**Ints10 – Integrator complex subunit 10 in Mus musculus**

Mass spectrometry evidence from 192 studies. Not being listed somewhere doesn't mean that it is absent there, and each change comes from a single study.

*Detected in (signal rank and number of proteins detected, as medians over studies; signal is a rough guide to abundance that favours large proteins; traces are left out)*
  MIN6 cells: #1700 of 8300 (1 study)
  naive CD4+ T cells: #1500 of 4500 (1 study)
  activated B cells: #2100 of 7800 (2 studies, 1700 to 2400)
  neural stem cells: #1900 of 6000 (2 studies, 1400 to 2300)
  Hepa 1-6 cells: #2200 of 7800 (1 study)
  mIMCD3 cells: #2000 of 5400 (1 study)
  somites: #2400 of 7500 (1 study)
  fetal liver HSPCs: #1600 of 3300 (1 study)
  anterior presomitic mesoderm: #2400 of 7500 (1 study)
  spleen B cells: #2100 of 5900 (2 studies, 2100 to 2200)
  colon epithelium (Mus musculus with Citrobacter rodentium): #2200 of 6300 (1 study)
  head: #2100 of 5800 (1 study)
  retinal progenitor cells: #2100 of 4700 (1 study)
  embryo: #2400 of 5700 (1 study)
  posterior presomitic mesoderm: #2700 of 7400 (1 study)
  γδT17 cells: #2500 of 6100 (1 study)
  neocortex: #2300 of 5100 (1 study)
  glomeruli: #3200 of 9700 (1 study)
  pluripotent stem cells: #2700 of 7000 (1 study)
  blood progenitor cells: #2900 of 8300 (1 study)
  embryo head: #2800 of 7400 (1 study)
  T cells: #2500 of 6100 (3 studies, 2100 to 3100)
  lymph node T cells: #2700 of 7000 (1 study)
  activated splenocytes: #2300 of 5000 (1 study)
  B cells: #2700 of 6800 (2 studies, 2500 to 2900)
  CD4+ T cells: #2800 of 7100 (7 studies, 1700 to 3800)
  bone marrow pro/pre-B cells: #2200 of 4200 (1 study)
  activated CD4+ T cells: #2400 of 4600 (2 studies, 1800 to 3000)
  gonadal white adipocytes: #3100 of 7600 (1 study)
  forebrain excitatory neurons: #2400 of 4700 (1 study)
  B16-F10 cells: #3100 of 7400 (1 study)
  MEF cells: #2600 of 5100 (1 study)
  cytotoxic T cells: #2900 of 6600 (5 studies, 2400 to 3900)
  iKras PDAC cells: #2600 of 5100 (1 study)
  thymus: #3200 of 7900 (2 studies, 2900 to 3500)
  podocytes: #3200 of 7400 (1 study)
  embryonic stem cells: #2700 of 5300 (15 studies, middle half 2500 to 3000)
  Th17 cells: #2900 of 6000 (1 study)
  CD8+ T cells: #3100 of 6800 (9 studies, middle half 2400 to 3600)
  Th2 cells: #3200 of 7200 (2 studies, 3100 to 3300)
  testis: #3400 of 7800 (4 studies, 1800 to 7200)
  fibroblasts: #3200 of 6400 (2 studies, 2700 to 3600)
  NIH-3T3 cells: #3300 of 6800 (2 studies, 2900 to 3700)
  gastruloids: #2900 of 5000 (1 study)
  round spermatids: #3400 of 7000 (1 study)
  alveolar type 2 cells: #2500 of 3700 (1 study)
  MutuDC cells: #3300 of 6400 (1 study)
  ovary: #3400 of 6900 (2 studies, 2200 to 4600)
  J774A.1 cells: #3200 of 5900 (1 study)
  spermatogonia: #3200 of 5900 (2 studies, 2900 to 3400)
  MH22a cells: #3300 of 6300 (1 study)
  CLU177 cells: #2700 of 4100 (1 study)
  N9 microglia: #3300 of 6300 (1 study)
  spermatocytes: #3500 of 7000 (1 study)
  small cell lung cancer cells: #3200 of 5700 (1 study)
  hepatoma cells: #3900 of 8600 (1 study)
  AML cells: #3200 of 5600 (1 study)
  pancreatic epithelial cells: #3100 of 5400 (1 study)
  kidney medullary cells: #2800 of 4200 (1 study)
  primary myoblasts: #2800 of 4100 (1 study)
  bone marrow-derived macrophages: #3500 of 6400 (4 studies, 2900 to 4300)
  colon epithelial cells: #3800 of 7300 (2 studies, 3000 to 4500)
  microglia: #3800 of 7200 (4 studies, 3200 to 5000)
  marginal zone B cells: #3100 of 4900 (1 study)
  splenic marginal zone B cells: #3100 of 4900 (1 study)
  natural killer cells: #3000 of 4600 (1 study)
  NSC-34 cells: #3600 of 6300 (1 study)
  spinal cord stem cell cultures: #3100 of 4900 (1 study)
  preCFU-E bone marrow progenitors: #3000 of 4400 (1 study)
  RAW264.7 cells: #3400 of 5700 (2 studies, 3200 to 3700)
  cortical neurons (Mus musculus with West Nile virus): #3200 of 4800 (1 study)
  spinal cord neural stem cells: #3400 of 5400 (1 study)
  blood myeloid cells: #3600 of 6000 (1 study)
  immortalized macrophages: #3300 of 4900 (1 study)
  tenocytes: #3700 of 6200 (1 study)
  colon: #4400 of 8800 (3 studies, 3900 to 4500)
  forebrain: #4100 of 7600 (1 study)
  CGR8 cells: #3700 of 6000 (1 study)
  C2C12 cells: #4000 of 7200 (1 study)
  Ba/F3 cells: #3500 of 5300 (2 studies, 3100 to 3800)
  immortalized bone marrow-derived macrophages: #3500 of 5400 (2 studies, 3100 to 3900)
  hepatocytes: #4200 of 7700 (2 studies, 3800 to 4500)
  spinal cord macrophages: #4400 of 8400 (1 study)
  cardiomyocytes: #3500 of 5500 (1 study)
  spleen: #4300 of 8200 (6 studies, 3400 to 4500)
  kidney glomerulus: #4500 of 8800 (1 study)
  embryonic fibroblasts: #4100 of 7300 (8 studies, middle half 3600 to 4300)
  BV-2 cells: #4100 of 7100 (2 studies, 3500 to 4600)
  Hoxb8 progenitor cells: #3300 of 4800 (1 study)
  Neuro-2a cells: #4100 of 7200 (2 studies, 3300 to 5000)
  primary neurons: #4700 of 9200 (1 study)
  hematopoietic progenitor cells: #4000 of 6600 (1 study)
  bone marrow: #4300 of 7600 (2 studies, 4200 to 4300)
  lung adenocarcinoma cells: #3600 of 5500 (1 study)
  cardiac outflow tract: #3900 of 6200 (1 study)
  muscle stem cells: #4100 of 6900 (1 study)
  pancreatic islets: #4200 of 7200 (4 studies, 3800 to 5300)
  lung: #4700 of 8400 (5 studies, 3800 to 5300)
  cerebellum: #3900 of 6000 (1 study)
  intestinal epithelial cells: #4400 of 7300 (1 study)
  retina: #4200 of 6700 (4 studies, 3800 to 4900)
  kidney: #5000 of 9400 (2 studies, 4900 to 5100)
  pancreatic cancer cells: #4400 of 7100 (1 study)
  cerebral cortex: #4800 of 8600 (1 study)
  striatum: #5000 of 8800 (1 study)
  IMG microglial cells: #4700 of 7700 (2 studies)
  liver: #4800 of 7800 (11 studies, middle half 4300 to 4800)
  ileum: #4200 of 6100 (1 study)
  astrocytes: #4300 of 6200 (1 study)
  ML-1 cells: #4700 of 7000 (1 study)
  pancreas: #5100 of 7900 (1 study)
  intestine: #5300 of 8000 (1 study)
  brain: #6600 of 9900 (1 study)

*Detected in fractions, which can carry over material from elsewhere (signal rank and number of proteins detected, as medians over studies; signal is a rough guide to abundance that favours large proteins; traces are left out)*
  C2C12 cells, nucleus: #820 of 5800 (1 study)
  embryonic stem cells, nuclear extract: #770 of 3800 (1 study)
  liver, pericentric heterochromatin: #620 of 2100 (1 study)
  pluripotent stem cells, chromatin: #1500 of 5600 (1 study)
  embryonic stem cells, chromatin: #2200 of 7900 (1 study)

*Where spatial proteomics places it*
  nucleus, including nuclear pore complex: cortical neurons

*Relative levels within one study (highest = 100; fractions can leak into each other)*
  microglia 100, BV-2 cells 37, cultured microglia 18
  fractions of neural stem cells: nucleus 100, whole 33, cytosol 21

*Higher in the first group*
  DSS colitis day 38 vs healthy, in decellularized extracellular matrix of colon from mice: 2.4-fold (n=5)
  APP NL-G-F knock-in vs wild type, 12 months old, in CD11b-positive microglia isolated from cerebrum of mice: 2.4-fold (n=3)
  postnatal day 10 vs day 5, in oocytes isolated from mouse ovaries: 15-fold (n=6)

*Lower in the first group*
  Compound 27 Elovl1 inhibitor (5 days) vs vehicle, in cytoplasmic fraction of bone marrow cells from INR leukemic mice co-cultured with bone marrow endothelial cells: 1.8-fold (n=3)
  4 weeks vs 1 week of age, in brain of C57BL/6J mice: 1.8-fold (n=9)
  2iL to serum/LIF for 3 days vs 2iL, in mouse E14Tg2a embryonic stem cells: 1.5-fold (n=3)
  Pam3CSK4 (100 ng/mL, 6 h) vs untreated, in immortalized bone-marrow-derived macrophages from mice: 2.1-fold (n=3)
  differentiated enterocyte-like state (Wnt inhibition with IWP-2) vs crypt-like state (Wnt stimulation with CHIR99021), in mini-gut organoids grown from mouse Lgr5+ intestinal stem cells in Matrigel: 2.2-fold (n=3)
  differentiated (Wnt inhibition, IWP-2) vs crypt-like (Wnt stimulation, CHIR99021), in mini-gut organoids grown in Matrigel from mouse Lgr5+ intestinal stem cells: 2.2-fold (n=3)
  4 weeks vs 1 week of age, in kidney of C57BL/6J mice: 2.1-fold (n=10)
  Neisseria OMVs (50 µg/mL, 24 h) vs PBS, in mouse macrophages in culture: 1.7-fold (n=3)
  IL-4 vs untreated, in cultured primary mouse mast cells: 2.2-fold (n=4)
  IgE and IL-4 vs untreated, in cultured primary mouse mast cells: 1.8-fold (n=4)
  postnatal day 5 vs day 2, in oocytes isolated from mouse ovaries: 2.9-fold (n=6)
  beta-cell Vps41 knockout vs floxed control, in pancreatic islets of female mice: 2.5-fold (n=3)
  ERK inhibitor (24 h) vs DMSO, in primary myoblasts isolated from mouse gastrocnemius muscle and expanded in culture: 1.8-fold (n=3)
  Pkp2 conditional knockout vs control, in right ventricle of mice: 1.3-fold (n=5)
  cold (5 °C) vs thermoneutral (30 °C), 3 weeks, in subcutaneous white adipose tissue of male C57BL/6J mice: 1.9-fold (n=5)

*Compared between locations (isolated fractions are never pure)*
  nucleus vs whole cell input, in mouse neural stem cells: 3.1-fold higher (n=4)
  nucleus vs cytosol, in mouse neural stem cells: 4.5-fold higher (n=4)

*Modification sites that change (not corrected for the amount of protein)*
  S231 phosphorylation (Q8K2A7): insulin stimulation vs no insulin, both untreated, in 3T3-L1 adipocytes differentiated in culture from fibroblasts: 2.3-fold higher (n=4)
  S231 phosphorylation (Q8K2A7): insulin (100 nM, 10 min) vs no insulin, in control cells, in mouse 3T3-L1 adipocytes differentiated in culture: 1.9-fold higher (n=6)
  S231 phosphorylation (Q8K2A7): chronic insulin vs untreated, both insulin-stimulated, in mouse 3T3-L1 adipocytes differentiated in culture: 4.6-fold lower (n=4)
  S231 phosphorylation (Q8K2A7): EPO vs untreated, wild-type JAK2, in mouse Ba/F3 pro-B cells expressing JAK2: 1.6-fold higher (n=4)
  S231 phosphorylation (Q8K2A7): quizartinib (24 h) vs untreated, in mouse Ba/F3 cells expressing FLT3-ITD with the insertion in the juxtamembrane domain: 2.1-fold lower (n=4)
  S382 phosphorylation (Q8K2A7): JAK2 V617F vs wild-type JAK2, both untreated, in mouse Ba/F3 pro-B cells expressing JAK2: 1.5-fold lower (n=4)
  S382 phosphorylation (Q8K2A7): ruxolitinib and EPO vs EPO alone, wild-type JAK2, in mouse Ba/F3 pro-B cells expressing JAK2: 1.6-fold lower (n=4)
  S382 phosphorylation (Q8K2A7): day 3 vs day 1 after plating, Erk1 R84H, in mouse NIH3T3 cell clones stably expressing human Erk1: 2.3-fold lower (n=3)